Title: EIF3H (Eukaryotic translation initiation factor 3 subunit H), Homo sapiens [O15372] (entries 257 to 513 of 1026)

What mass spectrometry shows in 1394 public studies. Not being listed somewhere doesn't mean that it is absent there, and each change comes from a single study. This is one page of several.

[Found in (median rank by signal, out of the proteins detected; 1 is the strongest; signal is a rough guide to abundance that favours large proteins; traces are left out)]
- NB1 cells  rank 1000 of 8300 (2 studies, 840 to 1200)
- PSN1 cells  rank 1100 of 8900 (1 study)
- naive B cells  rank 660 of 3300 (2 studies, 490 to 820)
- iPSC-derived neural cells  rank 1000 of 8300 (1 study)
- internal thoracic artery endothelial cells  rank 630 of 3000 (1 study)
- SGBS preadipocytes  rank 590 of 2600 (1 study)
- trophoblast stem cells  rank 830 of 5200 (2 studies, 580 to 1100)
- iPSC-derived neuronal cells  rank 1000 of 7600 (1 study)
- neural progenitor cells  rank 870 of 5700 (5 studies, 720 to 1200)
- GAMG cells  rank 960 of 7000 (2 studies, 880 to 1000)
- bone marrow mesenchymal stem cells  rank 730 of 4000 (3 studies, 340 to 1000)
- THP-1 cells (Homo sapiens with Semliki Forest virus)  rank 820 of 4900 (1 study)
- LN-18 cells  rank 550 of 2300 (1 study)
- iPSC-derived retinal pigment epithelium  rank 1000 of 7600 (1 study)
- HaCaT cells  rank 660 of 3200 (8 studies, middle half 590 to 710)
- RCC4 cells  rank 930 of 6300 (1 study)
- iPSC-derived neural stem cells  rank 450 of 1500 (1 study)
- T24 cells  rank 770 of 4400 (4 studies, 550 to 1200)
- BEAS-2B cells  rank 590 of 2500 (3 studies, 530 to 850)
- HEL92.1.7 cells  rank 890 of 5800 (1 study)
- Burkitt lymphoma tumor  rank 820 of 4900 (1 study)
- U937 cells  rank 860 of 5400 (6 studies, 530 to 1500)
- U2OS cells  rank 820 of 4800 (20 studies, middle half 760 to 970)
- SK-HEP-1 cells  rank 710 of 3600 (1 study)
- vertebra  rank 890 of 5700 (1 study)
- embryonic stem cells  rank 990 of 7100 (6 studies, 710 to 1300)
- peripheral blood leukemia cells  rank 890 of 5600 (3 studies, 840 to 1200)
- H9 embryonic stem cells  rank 800 of 4600 (1 study)
- THP-1 cells (Homo sapiens with Mycobacterium marinum)  rank 650 of 3100 (1 study)
- mesenchymal stem cells  rank 820 of 4800 (4 studies, 390 to 950)
- activated CD4+ T cells  rank 700 of 3400 (1 study)
- fibroblasts (Homo sapiens with Human betaherpesvirus 5)  rank 990 of 6900 (1 study)
- OCI-AML3 cells  rank 780 of 4300 (3 studies, 530 to 920)
- MOLT-4 cells  rank 890 of 5600 (2 studies, 740 to 1000)
- ovarian tumor  rank 1000 of 7300 (3 studies, 770 to 1400)
- RPE1 cells  rank 740 of 3800 (4 studies, 440 to 1300)
- iPSC-derived cardioids  rank 810 of 4600 (1 study)
- HEK293T cells (Homo sapiens with Human immunodeficiency virus 2)  rank 340 of 820 (1 study)
- ACHN cells  rank 700 of 3400 (1 study)
- HMEC-1 cells  rank 700 of 3300 (1 study)
- SK-N-SH cells (Homo sapiens with Severe acute respiratory syndrome coronavirus 2)  rank 820 of 4600 (1 study)
- HFF-1 cells  rank 830 of 4700 (4 studies, 620 to 1000)
- CD34+ bone marrow cells  rank 780 of 4100 (1 study)
- Calu-3 cells (Homo sapiens with Severe acute respiratory syndrome coronavirus 2)  rank 1000 of 7400 (4 studies, 840 to 1100)
- head and neck squamous cell carcinoma tumor  rank 1200 of 9200 (1 study)
- ACH-3P cells  rank 620 of 2600 (1 study)
- pancreatic tumor  rank 1100 of 7600 (3 studies, 860 to 1600)
- LNCaP-abl cells  rank 530 of 1900 (1 study)
- bone marrow  rank 750 of 3800 (2 studies, 610 to 890)
- IGROV1 cells  rank 880 of 5200 (1 study)
- 22Rv1 cells  rank 880 of 5100 (8 studies, middle half 730 to 1100)
- HCT-15 cells  rank 940 of 5900 (2 studies, 660 to 1200)
- ML-2 cells  rank 940 of 5800 (1 study)
- H4 neuroglioma cells  rank 720 of 3500 (1 study)
- N/TERT-1 keratinocytes  rank 1000 of 6900 (1 study)
- pancreatic stellate cells  rank 800 of 4200 (1 study)
- articular chondrocytes  rank 1000 of 7200 (1 study)
- DKFZ-BT66 cells  rank 930 of 5700 (1 study)
- A549-hACE2 cells (Homo sapiens with Severe acute respiratory syndrome coronavirus 2)  rank 1000 of 6700 (1 study)
- ARPE-19 cells  rank 1000 of 6600 (2 studies, 880 to 1100)
- lymphoblastoid cells  rank 740 of 3600 (2 studies, 610 to 880)
- ovarian clear cell carcinoma cells  rank 970 of 6100 (1 study)
- differentiated neural progenitor cells  rank 960 of 5900 (1 study)
- dermal lymphatic endothelial cells  rank 850 of 4600 (1 study)
- KM12L4a cells  rank 940 of 5600 (1 study)
- BT-549 cells  rank 960 of 5900 (4 studies, 840 to 1400)
- RS4;11 cells  rank 950 of 5800 (1 study)
- Caco-2 cells  rank 870 of 4900 (6 studies, 620 to 2400)
- skin-derived mast cells  rank 800 of 4100 (1 study)
- OE19 cells  rank 720 of 3200 (1 study)
- gastric cancer cell lines  rank 1100 of 7500 (1 study)
- K562 cells  rank 970 of 5900 (23 studies, middle half 580 to 1200)
- pericytes  rank 1000 of 6500 (1 study)
- THP-1 cells  rank 840 of 4400 (18 studies, middle half 580 to 1300)
- PC-3 and PC-3M cells  rank 650 of 2600 (1 study)
- HMy2.C1R cells  rank 1100 of 7700 (1 study)
- CD4+ T cells  rank 910 of 5200 (4 studies, 700 to 2200)
- AML blasts  rank 900 of 5000 (1 study)
- A549-hACE2 cells  rank 1000 of 6700 (1 study)
- neuroblastoma cells  rank 660 of 2700 (2 studies, 560 to 760)
- WI-38 cells  rank 640 of 2500 (1 study)
- Huh7 cells (Homo sapiens with SARS coronavirus)  rank 1000 of 6500 (1 study)
- organotypic epidermis  rank 1000 of 6700 (1 study)
- OE33 cells  rank 860 of 4600 (2 studies, 690 to 1000)
- peripheral blood AML blasts  rank 950 of 5500 (1 study)
- bone marrow reticulocytes  rank 530 of 1700 (1 study)
- breast  rank 980 of 5900 (3 studies, 860 to 2600)
- coronary artery endothelial cells  rank 800 of 3900 (4 studies, 620 to 1100)
- Expi293F cells  rank 750 of 3400 (1 study)
- A375R cells  rank 970 of 5600 (1 study)
- AGS cells  rank 940 of 5300 (3 studies, 380 to 1200)
- UPMD2 cells  rank 730 of 3200 (1 study)
- SW480 and SW620 cells  rank 780 of 3700 (1 study)
- pelvis  rank 960 of 5400 (1 study)
- Ewing sarcoma cells  rank 1100 of 7300 (1 study)
- naive T cells  rank 960 of 5400 (1 study)
- HEK293A cells  rank 860 of 4400 (1 study)
- iPSC-derived astrocytes (Homo sapiens with JC polyomavirus)  rank 1100 of 7600 (1 study)
- QH cells  rank 780 of 3500 (1 study)
- stem cell-derived cardiomyocyte aggregates  rank 820 of 4000 (1 study)
- CD8+ T cells  rank 640 of 2400 (4 studies, 380 to 1100)
- Ishikawa cells  rank 960 of 5400 (2 studies, 920 to 1000)
- cortical organoids  rank 920 of 4900 (4 studies, 730 to 1900)
- exocrine pancreas  rank 1000 of 5800 (2 studies, 850 to 1200)
- chronic lymphocytic leukemia cells  rank 820 of 3800 (3 studies, 750 to 1200)
- CHME3 cells  rank 810 of 3800 (1 study)
- IMR-90 cells  rank 1100 of 7500 (1 study)
- HFF-1 cells (Homo sapiens with Human betaherpesvirus 5)  rank 950 of 5100 (1 study)
- CD8+ T cell clones  rank 710 of 2800 (1 study)
- WM239A cells  rank 1100 of 7200 (1 study)
- MDA-MB-435 cells  rank 600 of 2000 (1 study)
- SK-N-BE(2)-C cells  rank 920 of 4700 (1 study)
- SET-2 cells  rank 1000 of 5900 (1 study)
- SNU-387 cells  rank 1100 of 6300 (2 studies, 930 to 1200)
- HCC1937 cells  rank 860 of 4100 (1 study)
- skin organoid epidermis  rank 1100 of 7100 (1 study)
- esophageal epithelium  rank 670 of 2500 (1 study)
- oral squamous cell carcinoma tissue  rank 550 of 1700 (1 study)
- glioma stem cells  rank 1100 of 7000 (3 studies, 920 to 1300)
- pancreatic cancer cells  rank 1100 of 6300 (3 studies, 240 to 1700)
- synovial membrane  rank 1100 of 7000 (1 study)
- HMC3 cells  rank 1200 of 8100 (2 studies, 830 to 1600)
- HFFF2 cells (Homo sapiens with Human betaherpesvirus 5)  rank 1100 of 6800 (1 study)
- epidermis of skin equivalent  rank 830 of 3700 (1 study)
- Purkinje cells  rank 800 of 3400 (1 study)
- epithelial cells  rank 730 of 2900 (1 study)
- CaOV3 cells  rank 970 of 5000 (1 study)
- colon cancer cells  rank 1100 of 6100 (1 study)
- OVCAR-8 cells  rank 1100 of 6000 (3 studies, 560 to 1100)
- NB4 cells  rank 970 of 4900 (2 studies, 880 to 1100)
- PL45 cells  rank 690 of 2500 (1 study)
- MEG-01 cells  rank 1200 of 7300 (2 studies, 830 to 1500)
- intermediate monocytes  rank 890 of 4100 (1 study)
- fibroblasts (Homo sapiens with Murine respirovirus)  rank 1200 of 7300 (1 study)
- MCF10A cells  rank 820 of 3400 (11 studies, middle half 600 to 1100)
- HK-2 cells (Homo sapiens with Severe acute respiratory syndrome coronavirus 2)  rank 920 of 4300 (1 study)
- Caki-2 cells  rank 800 of 3300 (1 study)
- Huh7 cells (Homo sapiens with Zika virus)  rank 600 of 1800 (1 study)
- bronchial epithelial cells (Homo sapiens with Severe acute respiratory syndrome-related coronavirus)  rank 1000 of 5400 (1 study)
- induced hepatocytes  rank 1100 of 5900 (1 study)
- VM-Cub-1 cells  rank 700 of 2400 (1 study)
- AsPC-1 cells  rank 900 of 4000 (3 studies, 880 to 940)
- MUTZ-3 cells  rank 920 of 4200 (1 study)
- adipose-derived stem cells  rank 790 of 3100 (1 study)
- pleura  rank 1100 of 5500 (1 study)
- 786-O cells  rank 670 of 2200 (1 study)
- blastocyst  rank 1100 of 5800 (1 study)
- triple-negative breast cancer cells  rank 690 of 2300 (1 study)
- iPSC-derived midbrain progenitor cells  rank 1200 of 6700 (1 study)
- H460 cells  rank 1000 of 4800 (2 studies, 510 to 1500)
- pluripotent stem cells  rank 1100 of 5600 (1 study)
- OMM2.3 cells  rank 830 of 3300 (1 study)
- cartilage chondrocytes  rank 800 of 3100 (1 study)
- A1847 cells  rank 960 of 4400 (1 study)
- KURAMOCHI cells  rank 1000 of 5100 (1 study)
- BT-474 cells  rank 1100 of 5800 (4 studies, 800 to 1700)
- CD4+ CAR-T cells  rank 1000 of 5100 (1 study)
- LNCaP cells  rank 1000 of 5000 (8 studies, middle half 910 to 1100)
- SCC-25 cells  rank 830 of 3300 (1 study)
- reticulocytes  rank 500 of 1200 (1 study)
- pancreatic neuroendocrine neoplasm  rank 1200 of 7000 (1 study)
- Caki-1 cells  rank 690 of 2200 (3 studies, 560 to 1200)
- Huh7 xenograft tumor (Homo sapiens with Mus musculus)  rank 970 of 4400 (1 study)
- iPSC-derived cardiac cells  rank 1200 of 6800 (1 study)
- BT-20 cells  rank 1100 of 6000 (2 studies, 1100 to 1200)
- lung microvascular endothelial cells  rank 990 of 4600 (1 study)
- pericytes (Homo sapiens with Human immunodeficiency virus 1 with Severe acute respiratory syndrome coronavirus 2)  rank 1200 of 6500 (1 study)
- leukemic stem/progenitor cells  rank 1300 of 7800 (1 study)
- PEER cells  rank 860 of 3400 (1 study)
- ECRF24 cells  rank 850 of 3300 (1 study)
- K029A cells  rank 1200 of 6600 (1 study)
- H4 cells  rank 1100 of 5100 (1 study)
- myoblasts  rank 770 of 2700 (2 studies, 670 to 860)
- GSC456 glioblastoma stem cells  rank 1200 of 7000 (1 study)
- induced regulatory T cells  rank 880 of 3500 (1 study)
- U-87 MG cells  rank 1100 of 5200 (4 studies, 860 to 1400)
- SNU-423 cells  rank 1200 of 6600 (1 study)
- myospheres  rank 740 of 2500 (1 study)
- skin tumor  rank 1200 of 6500 (1 study)
- iPSC-derived neurons  rank 1200 of 6800 (6 studies, 330 to 1400)
- SiHa cells (Homo sapiens with Human papillomavirus type 16)  rank 940 of 3900 (1 study)
- transplanted colon organoids  rank 1000 of 4700 (1 study)
- peripheral blood mononuclear cells  rank 1200 of 5900 (5 studies, 580 to 1300)
- pericytes (Homo sapiens with Severe acute respiratory syndrome coronavirus 2)  rank 1200 of 6500 (1 study)
- microglia  rank 1300 of 7200 (1 study)
- CCRF-CEM cells  rank 910 of 3600 (1 study)
- bronchial epithelial cells (Homo sapiens with Severe acute respiratory syndrome coronavirus 2)  rank 1100 of 5400 (1 study)
- HFE145 cells  rank 740 of 2400 (1 study)
- SW48 cells  rank 880 of 3400 (1 study)
- brain organoids (Homo sapiens with Oropouche virus)  rank 1100 of 5200 (1 study)
- liver metastasis  rank 1300 of 7000 (1 study)
- low-density neutrophils  rank 870 of 3200 (1 study)
- Merkel cell carcinoma xenograft tumor (Homo sapiens with Mus musculus)  rank 1600 of 11000 (1 study)
- PC-3 cells  rank 1200 of 5800 (10 studies, middle half 920 to 1400)
- frontal lobe  rank 830 of 3000 (1 study)
- OCI-Ly1 cells  rank 1400 of 7900 (1 study)
- SUIT-2 cells  rank 730 of 2300 (2 studies, 670 to 790)
- SUP-T1 cells  rank 800 of 2700 (2 studies, 700 to 890)
- pancreatic duct-like organoids  rank 1100 of 5200 (2 studies, 760 to 1400)
- MKN cells  rank 730 of 2200 (1 study)
- Hs 766T cells  rank 760 of 2400 (2 studies, 680 to 830)
- hTERT-BJ-5ta fibroblasts  rank 740 of 2300 (1 study)
- tear fluid  rank 870 of 3100 (3 studies, 830 to 1000)
- CD4+CCR6+ T cells  rank 1100 of 5000 (1 study)
- UPMM2 cells  rank 850 of 3000 (1 study)
- HepAD38 cells  rank 1000 of 4400 (1 study)
- oral squamous cell carcinoma  rank 1100 of 4600 (1 study)
- MDA-MB-468 cells  rank 1200 of 5600 (5 studies, 810 to 1400)
- mobilized peripheral blood CD34+ cells  rank 1400 of 8300 (1 study)
- iPSC-derived cardiomyocytes  rank 1100 of 4600 (8 studies, middle half 850 to 1300)
- THP-1 macrophages  rank 1100 of 4800 (9 studies, middle half 960 to 1300)
- MCF-7 cells  rank 1100 of 4600 (33 studies, middle half 860 to 1200)
- peripheral blood leukocytes  rank 1000 of 4100 (1 study)
- skull bone marrow  rank 1000 of 4300 (1 study)
- mammary xenograft tumor (Homo sapiens with Mus musculus)  rank 1400 of 8100 (1 study)
- pheochromocytoma cells  rank 950 of 3600 (1 study)
- LOUCY cells  rank 950 of 3600 (1 study)
- ALL-SIL cells  rank 900 of 3300 (1 study)
- olfactory neuroepithelial cells  rank 850 of 2900 (1 study)
- esophagus  rank 920 of 3400 (5 studies, 900 to 1500)
- pancreatic islets  rank 1100 of 4700 (3 studies, 640 to 1500)
- naive pluripotent stem cells  rank 1000 of 4300 (1 study)
- colon goblet cells  rank 1300 of 6800 (1 study)
- trophectoderm stem cells  rank 870 of 3000 (1 study)
- SK-N-SH cells (Homo sapiens with Japanese encephalitis virus)  rank 900 of 3200 (1 study)
- OPM-2 cells  rank 1400 of 8100 (1 study)
- TT cells  rank 1400 of 8100 (1 study)
- KARPAS-45 cells  rank 930 of 3400 (1 study)
- intestinal organoid monolayers (Homo sapiens with microbial community)  rank 1300 of 6300 (1 study)
- stratum corneum  rank 960 of 3500 (1 study)
- SK-N-SH cells  rank 930 of 3300 (1 study)
- T2 cells  rank 1100 of 4700 (1 study)
- bronchoalveolar lavage fluid  rank 690 of 1800 (1 study)
- HPB-ALL cells  rank 920 of 3200 (1 study)
- MDA-MB-415 cells  rank 1000 of 4000 (1 study)
- liver sinusoidal endothelial cells  rank 1300 of 6800 (1 study)
- brainstem organoids  rank 900 of 3000 (1 study)
- C3A cells  rank 960 of 3400 (1 study)
- skin fibroblasts  rank 1000 of 4100 (9 studies, middle half 850 to 1100)
- ME-1 cells  rank 1200 of 5800 (1 study)
- DAOY cells  rank 1300 of 5900 (2 studies, 870 to 1700)
- A549 cells (Homo sapiens with Influenza B virus)  rank 1200 of 5300 (1 study)
- coronary artery smooth muscle cells  rank 990 of 3600 (2 studies, 930 to 1000)
- SEM cells  rank 1500 of 8100 (1 study)
- RPTEC/TERT1 cells  rank 950 of 3300 (2 studies, 910 to 990)
- conventional CD4+ T cells  rank 900 of 3000 (1 study)
- HPDE cells  rank 830 of 2500 (1 study)
- liver spheroids  rank 1000 of 3600 (2 studies, 930 to 1100)
- iPSC-derived podocytes  rank 960 of 3400 (1 study)
- neurons  rank 1300 of 5800 (1 study)
- breast tumor  rank 1100 of 4400 (6 studies, 710 to 1900)
- pancreas  rank 990 of 3600 (6 studies, 730 to 2000)
- T47D cells  rank 1100 of 4300 (8 studies, middle half 980 to 1200)
- lentoid bodies  rank 1500 of 8700 (1 study)
- Huh7 cells (Homo sapiens with Poliovirus)  rank 700 of 1800 (1 study)
- regulatory T cells  rank 920 of 3100 (1 study)
- HFFF-TERT fibroblasts (Homo sapiens with Human betaherpesvirus 5)  rank 1400 of 7000 (2 studies, 1300 to 1500)